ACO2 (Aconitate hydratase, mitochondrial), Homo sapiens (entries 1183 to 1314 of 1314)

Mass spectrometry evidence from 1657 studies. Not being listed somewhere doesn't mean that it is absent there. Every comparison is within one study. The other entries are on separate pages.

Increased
surface proteins of human monocyte-derived macrophages differentiated in culture from CD14+ blood monocytes; interferon gamma (M1 polarisation) vs M-CSF-only control: 1.6-fold (n=2)
monocyte-derived myeloid cells from healthy human blood donors; CAF-induced MDSC vs immature dendritic cells: 1.9-fold (n=3)
pancreatic cells differentiated in vitro from human embryonic stem cell line HUES8; day 59 duct-like organoids vs day 13 pancreatic progenitors: 2-fold (n=3)
human PaTu-8902 pancreatic cancer cells; 500 nM brequinar (7 days) vs DMSO: 1.5-fold (n=3)
human PaTu-8902 pancreatic cancer cells; 5 uM brequinar (7 days) vs DMSO: 1.4-fold (n=3)
human PaTu-8988T pancreatic cancer cells; 5 uM brequinar (24 h) vs DMSO: 1.4-fold (n=3)
human ReNcell neural stem cells differentiated into neurons; day 3 vs day 0 of neuronal induction, 2D culture: 1.3-fold (n=2)
human SH-SY5Y neuroblastoma cells; retinoic acid in 10% FBS for 6 days vs undifferentiated: 1.6-fold (n=3)
human SH-SY5Y neuroblastoma cells; retinoic acid then retinoic acid plus TPA in 10% FBS for 6 days vs undifferentiated: 1.6-fold (n=3)
human SH-SY5Y neuroblastoma cells; differentiation for 10 days vs undifferentiated, wild type: 1.9-fold (n=3)
vastus lateralis skeletal muscle of adult men; long-term endurance training vs untrained, in men: 1.3-fold (n=9)
vastus lateralis skeletal muscle of adult women; long-term endurance training vs untrained, in women: 1.3-fold (n=8)
intact dorsal forebrain-enriched telencephalic organoids grown from human H9 embryonic stem cells; day 60 vs day 40: 1.3-fold (n=3)
PMA-differentiated human THP-1 macrophages vs human THP-1 cells; PMA-differentiated M0 macrophages vs undifferentiated THP-1 monocytes: 1.5-fold (n=3)
human U251 glioblastoma cells under continuous temozolomide treatment; temozolomide for 6 days vs untreated: 1.6-fold (n=5)
chromatin fraction of human U2OS cells; H2O2 (60 min) vs untreated: 1.7-fold (n=4)
tissue-engineered human veins; reconditioning with whole blood vs decellularized: 2-fold (n=15)

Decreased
extracellular vesicles isolated from human amniotic fluid; term vs second trimester gestation: 2-fold (n=6)
ascending colon biopsies from pediatric patients; Crohn's disease affected area vs control: 2.6-fold (n=32)
ascending colon biopsies from pediatric patients; ulcerative colitis affected area vs control: 2.1-fold (n=30)
ascending colon biopsies from pediatric patients; Crohn's disease affected area vs non-affected area: 1.8-fold (n=32)
primary B cells isolated from human peripheral blood and cultured; EBV infection (2 days) vs uninfected: 1.4-fold (n=3)
primary B cells isolated from human peripheral blood and cultured; EBV infection (4 days) vs uninfected: 2.5-fold (n=3)
primary B cells isolated from human peripheral blood and cultured; EBV infection (7 days) vs uninfected: 2.7-fold (n=3)
primary B cells isolated from human peripheral blood and cultured; EBV infection (14 days) vs uninfected: 2.5-fold (n=3)
primary B cells isolated from human peripheral blood and cultured; EBV infection (28 days) vs uninfected: 2.3-fold (n=3)
purified blood neutrophil granulocytes from humans; leukocyte adhesion deficiency vs healthy: 1.6-fold (n=3)
large extracellular vesicles isolated from blood plasma of healthy adults; 7 days storage vs immediate processing, citrate tube: 10-fold (n=3)
primary human brain microvascular endothelial cells; paraquat (100 µM, 24 h) vs untreated: 2-fold (n=3)
primary human brain microvascular endothelial cells expanded in culture; 100 µM paraquat (24 h) vs untreated: 1.9-fold (n=3)
extracellular vesicles released by primary human brain microvascular endothelial cells grown in culture; 50 µM morphine (24 h) vs untreated: 2.3-fold (n=3)
human BT-549 breast cancer cells vs human MCF-10A breast epithelial cells; BT-549 triple-negative breast cancer cells vs non-tumorigenic MCF-10A cells: 2.8-fold (n=9)
human Caki-1 clear cell renal carcinoma cells; ERRα shRNA knockdown vs control shRNA: 1.7-fold (n=3)
engineered cardiac microtissues from human embryonic stem cell-derived cardiomyocytes and fibroblasts; hESC-macrophage engraftment vs no macrophages, day 3: 1.6-fold (n=7)
formalin-fixed paraffin-embedded tissue from colorectal cancer patients; primary colorectal cancer tumour vs normal colon tissue: 1.6-fold (n=16)
colon tissue from colorectal cancer patients; colorectal cancer tumor vs adjacent normal tissue: 1.8-fold (n=45)
colorectal carcinoma tissue vs colorectal adenoma tissue; colorectal cancer vs adenoma: 2.4-fold (n=30)
colorectal adenocarcinoma tissue of colorectal cancer patients vs colonic mucosa of colorectal cancer patients; colorectal adenocarcinoma vs matched benign colonic mucosa: 2.1-fold (n=15)
human DU145 prostate cancer cells; GC7 vs untreated: 2.4-fold (n=3)
hepatic progenitor cells (day 9 of differentiation) derived from human embryonic stem cells; HNF4A DNA-binding domain deletion vs wild type, at day 9: 2.1-fold (n=4)
immature hepatocytes (day 16 of differentiation) derived from human embryonic stem cells; HNF4A DNA-binding domain deletion vs wild type, at day 16: 3-fold (n=4)
human HT-1080 fibrosarcoma cells; elesclomol with CuCl2 vs vehicle (DMSO): 2.2-fold (n=3)
ileal biopsies from patients with Crohn's disease; ulcer edge vs paired non-involved tissue: 1.8-fold (n=8)
proliferative early-passage human IMR90 lung fibroblasts; hydrogen peroxide (2 h, lysed 24 h later) vs untreated: 1.5-fold (n=3)
intestinal biopsies (ileum or colon) from newly diagnosed, treatment-naive patients and healthy controls; Crohn's disease vs healthy control: 1.8-fold (n=67)
human Ff-I01 iPSCs differentiated into hepatocyte-like cells in 2D culture; day 4 of differentiation vs day 0 iPSCs: 1.9-fold (n=2)
human K029A melanoma cells; chronic BRAF-inhibitor resistant vs parental, both DMSO-treated: 4.1-fold (n=3)
lysosomes isolated by Lyso-IP from human K562 CRISPRi cells (total lysosomal extract); MYLIP knockdown vs non-targeting control: 1.4-fold (n=3)
lysosomes isolated by Lyso-IP from human K562 CRISPRi cells (total lysosomal extract); ATP6V1E1 knockdown vs non-targeting control: 1.7-fold (n=3)
human K562 cells; 10-fold excess cysteine vs complete medium (24 h): 1.5-fold (n=4)
formalin-fixed paraffin-embedded kidney explant tissue from humans; diabetic kidney disease vs non-diseased kidney: 1.6-fold (n=5)
kidney organoids differentiated from human induced pluripotent stem cells; day 34 vs day 22 of differentiation: 1.9-fold (n=3)
membrane proteins from human lung adenocarcinoma cell lines; CL1-5 cell line vs CL1-0 cell line: 2.3-fold (n=3)
human MDA-MB-231 breast cancer cells; Melbourne Medium vs conventional DMEM, both in 2D culture: 1.7-fold (n=4)
human MDA-MB-231 triple-negative breast cancer cells; TR-57 (150 nM, 48 h) vs DMSO vehicle: 6.6-fold (n=11)
human MDA-MB-231 breast cancer cells vs human MCF-10A breast epithelial cells; MDA-MB-231 triple-negative breast cancer cells vs non-tumorigenic MCF-10A cells: 4.6-fold (n=9)
WHO grade I meningioma tumour tissue from patients; formalin-fixed paraffin-embedded vs fresh frozen preservation: 2.5-fold (n=8)
formalin-fixed paraffin-embedded pancreas tissue from people; acinar cell carcinoma vs normal: 1.8-fold (n=9)
formalin-fixed paraffin-embedded pancreas tissue from people; pancreatoblastoma vs normal: 2.9-fold (n=9)
formalin-fixed paraffin-embedded pancreas tissue from people; pancreatic ductal adenocarcinoma vs normal: 2.1-fold (n=9)
human induced pluripotent stem cell-derived retinal pigment epithelium monolayers; 48 h after enzymatic dissociation vs undissociated monolayer: 1.7-fold (n=3)
human SKBR3 cells; 10-fold excess cysteine vs complete medium (24 h): 1.8-fold (n=3)
sonicate fluid from arthroplasty components removed at revision surgery from people; periprosthetic joint infection vs non-infectious arthroplasty failure: 3.2-fold (n=24)
culture supernatant of human THP-1 cells; TNF plus cycloheximide (4 h) vs before treatment: 2.9-fold (n=4)
culture supernatant of human THP-1 cells; TNF plus cycloheximide (24 h) vs before treatment: 6.3-fold (n=4)
extracellular vesicles from human U266 multiple myeloma cells vs extracellular vesicles from human MM.1s multiple myeloma cells; U266 EVs vs MM.1s EVs: 28-fold (n=3)
culture supernatant of human U937 cells; TNF plus Smac mimetic plus IDN-6556 (7 h) vs untreated: 2-fold (n=4)
visceral abdominal adipose tissue of adults; severe obesity vs non-obese controls: 1.7-fold (n=16)

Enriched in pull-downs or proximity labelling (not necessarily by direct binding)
streptavidin pull-downs of biotinylated proteins from human cells with doxycycline-inducible TurboID fusions; RAF1 K375M-TurboID vs GFP-TurboID, both in full medium: 2.5-fold (n=3)
lysosome immunoprecipitates (LysoIP, HA-tagged) from patient-derived glioblastoma stem-like cells vs FLAG-tag control immunoprecipitates from patient-derived glioblastoma stem-like cells; HA lysosome IP vs FLAG control IP, both DMSO-treated: 2.7-fold (n=4)
poly(A) RNA-bound proteins from mitochondria isolated from 4-thiouridine-labelled human HEK293e cells; UV crosslinked vs non-crosslinked: quantified only in crosslinked (n=3)
streptavidin pull-downs of biotin-labelled proteins from human HEK293 cells expressing mitochondrial matrix-targeted APEX2; MTS-APEX2 labelling pull-down vs negative control: 22-fold (n=3)
streptavidin pull-downs of probe-labelled HEK293 cell lysate; alkyne probe ABP816 pull-down vs DMSO: 2.3-fold (n=3)
streptavidin pull-downs of probe-labelled HEK293 cell lysate; alkyne probe ABP865 pull-down vs DMSO: 67-fold (n=3)
antibody-guided proximity-labeling pull-downs from human HEK293T cells; anti-SSBP1 antibody vs control IgG: 6.1-fold (n=3)
Strep-Tactin pull-downs from human HEK293T cell lysate; H1.2 pull-down vs empty beads: 17-fold (n=3)
streptavidin pull-downs of APEX2-biotinylated proteins from human HEK293T cells; lysosomal APEX2 (LAMP1) vs cytosolic APEX2 (NES): 2.7-fold (n=3)
streptavidin pull-downs of biotinylated proteins from human HEK293T cells transiently expressing APEX2 fusion proteins; GPER1-APEX2 proximity labelling vs APEX2-NES control: 2.5-fold (n=3)
anti-His pull-downs from human HEK293T Flp-In T-REx cells after DSP cross-linking and digitonin lysis; AFG3L2-His pull-down vs cells without His-tagged bait: 2.5-fold (n=4)
streptavidin pull-downs of biotinylated proteins from human HEK293 T-REx cells expressing miniTurboID-V5; PRICKLE2 miniTurboID vs miniTurboID alone: 3-fold (n=5)
streptavidin pull-downs of biotinylated proteins from human HEK293 T-REx cells expressing miniTurboID-V5; PRICKLE3 miniTurboID vs miniTurboID alone: 3.9-fold (n=5)
streptavidin pull-downs of cell-surface proximity-labelled human MEL562 melanoma cells; TLR7 probe vs IgG control: 12-fold (n=3)
streptavidin pull-downs from patient-derived glioblastoma culture U3047MG; endocytosed biotinylated capture vs control capture, hypoxia: 3.6-fold (n=3)

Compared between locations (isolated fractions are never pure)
Homo sapiens A549 cells; late vs early endosomes, infected without amphotericin B: 1.7-fold higher (n=3)
Homo sapiens; primary adipocytes vs stromal vascular fraction: 1.6-fold higher (n=7)
extracellular vesicles isolated by density gradient from postmortem brain tissue of individuals with Alzheimer's disease; density fraction 4 (endo-lysosomal-enriched EVs) vs fraction 1 (plasma membrane-enriched EVs): 1.9-fold lower (n=8)
extracellular vesicles isolated by density gradient from postmortem brain tissue of individuals with Alzheimer's disease; density fraction 7 (mitochondria-enriched EVs) vs fraction 4 (endo-lysosomal-enriched EVs): 2.4-fold higher (n=8)
extracellular vesicles isolated by density gradient from postmortem brain tissue of individuals with Alzheimer's disease; density fraction 8 vs fraction 1: 2.1-fold higher (n=5)
Homo sapiens CD4+ T cells; membrane/organelle fraction vs cytosol, resting cells: 5.3-fold higher (n=3)
Homo sapiens; artery vs adjacent parenchyma, non-demented control: 1.7-fold lower (n=4)
cortical brain tissue of healthy adult humans; isolated cerebral vessels vs bulk cortical tissue: 3-fold lower (n=4)
FACS-sorted cells from human cerebral organoids carrying a DCX-YFP reporter; DCX-YFP high vs DCX-YFP negative cells, time point 1: 1.7-fold higher (n=3)
Homo sapiens cultured cells; nucleus vs cytoplasm in mock-infected cells: 14-fold lower (n=4)
Homo sapiens; cultured fibroblasts vs cultured keratinocytes: 2.9-fold lower (n=5)
Homo sapiens; embryonic stem cells vs foreskin fibroblasts: 1.5-fold higher (n=3)
Homo sapiens foreskin fibroblasts; nuclear vs cytoplasmic fraction, mock-infected: 4.2-fold lower (n=3)
Homo sapiens plasma membrane; HBMEC/ciB vs hCMEC/D3 plasma membrane: 1.5-fold lower (n=3)
Homo sapiens; HCT116 vs HCT15 cells, both with BSA vehicle: 2.1-fold lower (n=6)
Homo sapiens HEK293F cells; nuclear fraction vs cytoplasmic fraction: 9.7-fold lower (n=4)
human HEK293T cells expressing cleavable epitope-tagged REEP5; microsomes vs cell lysate: 3-fold lower (n=3)
human HEK293T cells expressing cleavable epitope-tagged SEC61b; microsomes vs cell lysate: 2.7-fold lower (n=3)
Homo sapiens; hepatic stellate cells vs hepatocytes: 4.1-fold lower (n=3)
Homo sapiens; HepG2 cells vs PH5CH hepatocytes: 1.7-fold higher (n=3)
Homo sapiens; HLE cells vs PH5CH hepatocytes: 1.7-fold lower (n=3)
Homo sapiens; hiPS cells vs HEK293 cells, both carrying inducible KRAB-dCas9: 2.7-fold higher (n=3)
extracellular vesicles from conditioned medium of human Jurkat cells; 30,000 g pellet vs 10,000 g pellet: 4.7-fold lower (n=3)
extracellular vesicles from conditioned medium of human Jurkat cells; 100,000 g pellet vs 10,000 g pellet: 8.3-fold lower (n=3)
Homo sapiens; KURAMOCHI vs NIHOVCAR3 cells: 1.6-fold higher (n=6)
sorted cells of the IDH1-mutant astrocytoma-derived line LGG275 after growth factor withdrawal; CD44-negative GLAST-negative oligodendrocyte-like cells vs CD44-positive GLAST-positive astrocyte-like cells: 1.8-fold lower (n=3)
Homo sapiens; liver sinusoidal endothelial cells vs hepatocytes: 5.7-fold lower (n=3)
Homo sapiens; low-density vs normal-density neutrophils, both after surgery: 2.9-fold higher (n=4)
Homo sapiens; MCF-7 vs HEK293 cells: 1.9-fold higher (n=3)
extracellular vesicles from human MDA-MB-231 breast cancer cells; MoVes vs small EVs: 13-fold higher (n=3)
human neural stem cells; nucleus vs whole cell input: 3.3-fold lower (n=4)
human neural stem cells; nucleus vs cytosol: 3.7-fold lower (n=4)
Homo sapiens; hSYN1::dTomato+ neurons vs SOX2::EGFP+ progenitors at day 40: 1.6-fold higher (n=3)
Homo sapiens; hSYN1::dTomato+ neurons vs SOX2::EGFP+ progenitors at day 60: 1.5-fold higher (n=3)
Homo sapiens; hSYN1::dTomato+ neurons vs SOX2::EGFP+ progenitors at day 90: 1.4-fold higher (n=3)
Homo sapiens; hSYN1::dTomato+ neurons vs SOX2::EGFP+ progenitors at day 120: 1.5-fold higher (n=3)
Homo sapiens prefrontal cortex; large EVs vs small EVs, both from non-demented controls: 3.7-fold higher (n=3, technical repeats)
Homo sapiens skeletal muscle; type II vs type I fibers, before training: 1.5-fold lower (n=12)
formalin-fixed paraffin-embedded mid-gestation human fetal brain tissue (14-16 gestational weeks); spinal cord vs cerebral cortex: 2.3-fold higher (n=6)
Homo sapiens; subacromial bursa vs supraspinatus tendon: 2.3-fold higher (n=7)
human SW480 colorectal cancer cells; small extracellular vesicles vs cell lysate: quantified only in SW480 lysate (n=3)
human SW480 colorectal cancer cells; small membrane-bound remnants vs cell lysate: quantified only in SW480 lysate (n=3)
Homo sapiens trophectoderm stem cells; extracellular vesicles vs whole cell lysate: 4.1-fold lower (n=6)
laser-microdissected formalin-fixed post-mortem human brain tissue; white matter vs cortex in control brain: 1.7-fold lower (n=3)

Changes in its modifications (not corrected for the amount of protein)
K409 acetylation (Q99798): human HAP1 cells; HDAC3 knockout with catalytically inactive HDAC3 vs wild type: 1.6-fold lower (n=3)
K573 acetylation (Q99798): human HAP1 cells; HDAC3 knockout with catalytically inactive HDAC3 vs wild type: 1.5-fold lower (n=3)
K723 acetylation (Q99798): human HAP1 cells; HDAC3 knockout with catalytically inactive HDAC3 vs wild type: 1.4-fold lower (n=3)
S559 phosphorylation (Q99798): human MIA PaCa-2 pancreatic cancer cells; MRTX1257 (24 h) vs DMSO: 1.3-fold higher (n=4)
Y513 phosphotyrosine (Q99798): washed blood platelets from healthy adult volunteers; CRP-XL (10 µg/ml, 5 min) vs resting: 3.4-fold lower (n=5)